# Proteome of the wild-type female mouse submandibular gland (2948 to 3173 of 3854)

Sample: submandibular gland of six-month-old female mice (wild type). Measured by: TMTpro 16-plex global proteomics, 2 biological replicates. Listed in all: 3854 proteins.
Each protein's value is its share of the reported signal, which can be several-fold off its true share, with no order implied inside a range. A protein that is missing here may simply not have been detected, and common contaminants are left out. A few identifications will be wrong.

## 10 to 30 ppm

| gene | name |
| --- | --- |
| Acp6 | Lysophosphatidic acid phosphatase type 6 |
| Agpat2 | 1-acyl-sn-glycerol-3-phosphate acyltransferase beta |
| Ak4 | Adenylate kinase 4, mitochondrial |
| Akap10 | A-kinase anchor protein 10, mitochondrial |
| Ambp | Protein AMBP |
| Amfr | E3 ubiquitin-protein ligase AMFR |
| Ankfy1 | Rabankyrin-5 |
| Arhgap5 | Rho GTPase-activating protein 5 |
| Arhgef16 | Rho guanine nucleotide exchange factor 16 |
| Armh3 | Armadillo-like helical domain-containing protein 3 |
| Arpp19 | cAMP-regulated phosphoprotein 19 |
| Atg4b | Cysteine protease ATG4B |
| Atp6v1b1 | V-type proton ATPase subunit B, kidney isoform |
| Atrx | Transcriptional regulator ATRX |
| B3galt5 | Beta-1,3-galactosyltransferase 5 |
| Bcl2l13 | Bcl-2-like protein 13 |
| Cacfd1 | Calcium channel flower homolog |
| Casp8 | Caspase-8 |
| Ccdc93 | Coiled-coil domain-containing protein 93 |
| Cdc123 | Translation initiation factor eIF2 assembly protein |
| Cdh13 | Cadherin-13 |
| Cdk2ap2 | Cyclin-dependent kinase 2-associated protein 2 |
| Cdk9 | Cyclin-dependent kinase 9 |
| Cers2 | Ceramide synthase 2 |
| Cert1 | Ceramide transfer protein |
| Cetn2 | Centrin-2 |
| Cggbp1 | CGG triplet repeat-binding protein 1 |
| Chmp3 | Charged multivesicular body protein 3 |
| Chmp6 | Charged multivesicular body protein 6 |
| Ciao2b | Cytosolic iron-sulfur assembly component 2B |
| Clasp1 | CLIP-associating protein 1 |
| Clic5 | Chloride intracellular channel protein 5 |
| Cmtr1 | Cap-specific mRNA (nucleoside-2'-O-)-methyltransferase 1 |
| Cnot3 | CCR4-NOT transcription complex subunit 3 |
| Cnpy3 | Protein canopy homolog 3 |
| Coa3 | Cytochrome c oxidase assembly factor 3 homolog, mitochondrial |
| Coa6 | Cytochrome c oxidase assembly factor 6 homolog |
| Coq4 | Ubiquinone biosynthesis protein COQ4 homolog, mitochondrial |
| Coq5 | 2-methoxy-6-polyprenyl-1,4-benzoquinol methylase, mitochondrial |
| Cpn2 | Carboxypeptidase N subunit 2 |
| Creb1 | Cyclic AMP-responsive element-binding protein 1 |
| Csnk1d | Casein kinase I isoform delta |
| Csnk1g2 | Casein kinase I isoform gamma-2 |
| Cyb5b | Cytochrome b5 type B |
| Cygb | Cytoglobin |
| Dbh | Dopamine beta-hydroxylase |
| Ddx27 | Probable ATP-dependent RNA helicase DDX27 |
| Dhdh | Trans-1,2-dihydrobenzene-1,2-diol dehydrogenase |
| Dhodh | Dihydroorotate dehydrogenase (quinone), mitochondrial |
| Dhx32 | Putative pre-mRNA-splicing factor ATP-dependent RNA helicase DHX32 |
| Diablo | Diablo IAP-binding mitochondrial protein |
| Dis3 | Exosome complex exonuclease RRP44 |
| Dnajc5 | DnaJ homolog subfamily C member 5 |
| Dnase2 | Deoxyribonuclease-2-alpha |
| Dpm3 | Dolichol-phosphate mannosyltransferase subunit 3 |
| Dtymk | Thymidylate kinase |
| Dus3l | tRNA-dihydrouridine(47) synthase [NAD(P)(+)]-like |
| Ears2 | Nondiscriminating glutamyl-tRNA synthetase EARS2, mitochondrial |
| Ei24 | Etoposide-induced protein 2.4 |
| Eif2ak2 | Interferon-induced, double-stranded RNA-activated protein kinase |
| Emc10 | ER membrane protein complex subunit 10 |
| Epm2aip1 | EPM2A-interacting protein 1 |
| Epn1 | Epsin-1 |
| Eps15l1 | Epidermal growth factor receptor substrate 15-like 1 |
| Exoc5 | Exocyst complex component 5 |
| Fam174b | Membrane protein FAM174B |
| Fam221a | Protein FAM221A |
| Fbln5 | Fibulin-5 |
| Fcho2 | F-BAR domain only protein 2 |
| Fdx1 | Adrenodoxin, mitochondrial |
| Fnbp1 | Formin-binding protein 1 |
| Fntb | Protein farnesyltransferase subunit beta |
| Fth1 | Ferritin heavy chain |
| Fxr2 | RNA-binding protein FXR2 |
| Gca | Grancalcin |
| Gpc4 | Glypican-4 |
| Gpr89 | Golgi pH regulator |
| Gripap1 | GRIP1-associated protein 1 |
| Gtf2a2 | Transcription initiation factor IIA subunit 2 |
| H2-Eb1 | H-2 class II histocompatibility antigen, I-A beta chain |
| Hdac6 | Protein deacetylase HDAC6 |
| Iba57 | Iron-sulfur cluster assembly factor IBA57, mitochondrial |
| Ifih1 | Interferon-induced helicase C domain-containing protein 1 |
| Ikzf4 | Zinc finger protein Eos |
| Inpp5a | Inositol polyphosphate-5-phosphatase A |
| Insr | Insulin receptor |
| Ints7 | Integrator complex subunit 7 |
| Itprid2 | Protein ITPRID2 |
| Ivns1abp | Influenza virus NS1A-binding protein homolog |
| Jtb | Protein JTB |
| Kank4 | KN motif and ankyrin repeat domain-containing protein 4 |
| Keap1 | Kelch-like ECH-associated protein 1 |
| Kif1b | Kinesin-like protein KIF1B |
| Lhpp | Phospholysine phosphohistidine inorganic pyrophosphate phosphatase |
| Lnpk | Endoplasmic reticulum junction formation protein lunapark |
| Lpl | Lipoprotein lipase |
| Lrch1 | Leucine-rich repeat and calponin homology domain-containing protein 1 |
| Ly6c1 | Lymphocyte antigen 6C1 |
| Man2a1 | Alpha-mannosidase 2 |
| Manba | Beta-mannosidase |
| Map1b | Microtubule-associated protein 1B |
| Mapk14 | Mitogen-activated protein kinase 14 |
| Marcksl1 | MARCKS-related protein |
| Mbnl1 | Muscleblind-like protein 1 |
| Mfn1 | Mitofusin-1 |
| Mfsd6 | Major facilitator superfamily domain-containing protein 6 |
| Mrpl19 | Large ribosomal subunit protein bL19m |
| Mrpl4 | Large ribosomal subunit protein uL4m |
| Mrps22 | Small ribosomal subunit protein mS22 |
| Mrps30 | Large ribosomal subunit protein mL65 |
| Mrps5 | Small ribosomal subunit protein uS5m |
| Mtch1 | Mitochondrial carrier homolog 1 |
| Naa35 | N-alpha-acetyltransferase 35, NatC auxiliary subunit |
| Nbea | Neurobeachin |
| Ncbp1 | Nuclear cap-binding protein subunit 1 |
| Ndufaf1 | Complex I intermediate-associated protein 30, mitochondrial |
| Necap1 | Adaptin ear-binding coat-associated protein 1 |
| Nelfb | Negative elongation factor B |
| Nfkb1 | Nuclear factor NF-kappa-B p105 subunit |
| Nif3l1 | NIF3-like protein 1 |
| Nipbl | Nipped-B-like protein |
| Nipsnap3b | Protein NipSnap homolog 3B |
| Nr2c2ap | Nuclear receptor 2C2-associated protein |
| Nrf1 | Nuclear respiratory factor 1 |
| Nt5c2 | Cytosolic purine 5'-nucleotidase |
| Nudt19 | Acyl-coenzyme A diphosphatase NUDT19 |
| Nudt3 | Diphosphoinositol polyphosphate phosphohydrolase 1 |
| Nup58 | Nucleoporin p58/p45 |
| Nxf1 | Nuclear RNA export factor 1 |
| Ogfod3 | 2-oxoglutarate and iron-dependent oxygenase domain-containing protein 3 |
| Opa3 | Optic atrophy 3 protein homolog |
| P06344 | H-2 class II histocompatibility antigen, A-U beta chain |
| Paip2 | Polyadenylate-binding protein-interacting protein 2 |
| Pcgf2 | Polycomb group RING finger protein 2 |
| Pea15 | Astrocytic phosphoprotein PEA-15 |
| Phldb1 | Pleckstrin homology-like domain family B member 1 |
| Pip4p1 | Type 1 phosphatidylinositol 4,5-bisphosphate 4-phosphatase |
| Pisd | Phosphatidylserine decarboxylase proenzyme, mitochondrial |
| Pla2g15 | Lysosomal phospholipase A and acyltransferase |
| Polb | DNA polymerase beta |
| Poldip3 | Polymerase delta-interacting protein 3 |
| Polr2c | DNA-directed RNA polymerase II subunit RPB3 |
| Pomgnt1 | Protein O-linked-mannose beta-1,2-N-acetylglucosaminyltransferase 1 |
| Ppm1h | Protein phosphatase 1H |
| Ppp4c | Serine/threonine-protein phosphatase 4 catalytic subunit |
| Prp4k | Serine/threonine-protein kinase PRP4 homolog |
| Prpsap1 | Phosphoribosyl pyrophosphate synthase-associated protein 1 |
| Pstpip2 | Proline-serine-threonine phosphatase-interacting protein 2 |
| Ptpn9 | Tyrosine-protein phosphatase non-receptor type 9 |
| Pus10 | tRNA pseudouridine synthase Pus10 |
| Rab11fip1 | Rab11 family-interacting protein 1 |
| Rabgap1 | Rab GTPase-activating protein 1 |
| Rbbp5 | Retinoblastoma-binding protein 5 |
| Rdh13 | Retinol dehydrogenase 13 |
| Rmc1 | Regulator of MON1-CCZ1 complex |
| Rnaseh2b | Ribonuclease H2 subunit B |
| Rpp25l | Ribonuclease P protein subunit p25-like protein |
| Scamp2 | Secretory carrier-associated membrane protein 2 |
| Sf3a2 | Splicing factor 3A subunit 2 |
| Sf3b4 | Splicing factor 3B subunit 4 |
| Sgpp1 | Sphingosine-1-phosphate phosphatase 1 |
| Sh3kbp1 | SH3 domain-containing kinase-binding protein 1 |
| Shpk | Sedoheptulokinase |
| Sidt1 | SID1 transmembrane family member 1 |
| Sigirr | Single Ig IL-1-related receptor |
| Siglec1 | Sialoadhesin |
| Sil1 | Nucleotide exchange factor SIL1 |
| Sin3a | Paired amphipathic helix protein Sin3a |
| Sirpa | Tyrosine-protein phosphatase non-receptor type substrate 1 |
| Slc25a29 | Mitochondrial basic amino acids transporter |
| Slc25a42 | Mitochondrial coenzyme A transporter SLC25A42 |
| Slc27a4 | Long-chain fatty acid transport protein 4 |
| Slc39a11 | Zinc transporter ZIP11 |
| Slc44a1 | Choline transporter-like protein 1 |
| Slc6a2 | Sodium-dependent noradrenaline transporter |
| Snx18 | Sorting nexin-18 |
| Spag7 | Sperm-associated antigen 7 |
| Srsf10 | Serine/arginine-rich splicing factor 10 |
| Srsf9 | Serine/arginine-rich splicing factor 9 |
| Stat5b | Signal transducer and activator of transcription 5B |
| Steep1 | STING ER exit protein |
| Sts | Steryl-sulfatase |
| Stx17 | Syntaxin-17 |
| Supt4h1a | Transcription elongation factor SPT4-A |
| Synrg | Synergin gamma |
| Tanc1 | Protein TANC1 |
| Tbc1d9b | TBC1 domain family member 9B |
| Thoc2 | THO complex subunit 2 |
| Timm29 | Mitochondrial import inner membrane translocase subunit Tim29 |
| Tjp3 | Tight junction protein ZO-3 |
| Tlr3 | Toll-like receptor 3 |
| Tmem167a | Protein kish-A |
| Tmem168 | Transmembrane protein 168 |
| Tmem238 | Transmembrane protein 238 |
| Tmem30b | Cell cycle control protein 50B |
| Tom1l1 | TOM1-like protein 1 |
| Tomm5 | Mitochondrial import receptor subunit TOM5 homolog |
| Tprkb | EKC/KEOPS complex subunit Tprkb |
| Tra2a | Transformer-2 protein homolog alpha |
| Trappc11 | Trafficking protein particle complex subunit 11 |
| Trappc13 | Trafficking protein particle complex subunit 13 |
| Trappc6b | Trafficking protein particle complex subunit 6B |
| Trappc9 | Trafficking protein particle complex subunit 9 |
| Trim33 | E3 ubiquitin-protein ligase TRIM33 |
| Triobp | TRIO and F-actin-binding protein |
| Trmt112 | Multifunctional methyltransferase subunit TRM112-like protein |
| Ttc1 | Tetratricopeptide repeat protein 1 |
| Tvp23b | Golgi apparatus membrane protein TVP23 homolog B |
| Twf2 | Twinfilin-2 |
| Ubqln2 | Ubiquilin-2 |
| Ubr3 | E3 ubiquitin-protein ligase UBR3 |
| Ubxn1 | UBX domain-containing protein 1 |
| Use1 | Vesicle transport protein USE1 |
| Usp47 | Ubiquitin carboxyl-terminal hydrolase 47 |
| Vac14 | Protein VAC14 homolog |
| Vamp7 | Vesicle-associated membrane protein 7 |
| Vps11 | Vacuolar protein sorting-associated protein 11 homolog |
| Vps26c | Vacuolar protein sorting-associated protein 26C |
| Vps28 | Vacuolar protein sorting-associated protein 28 homolog |
| Vps33a | Vacuolar protein sorting-associated protein 33A |
| Vrk3 | Serine/threonine-protein kinase VRK3 |
| Xab2 | Pre-mRNA-splicing factor SYF1 |
| Xpo4 | Exportin-4 |
| Xpo5 | Exportin-5 |
| Yme1l1 | ATP-dependent zinc metalloprotease YME1L1 |
| Zbtb8os | Protein archease |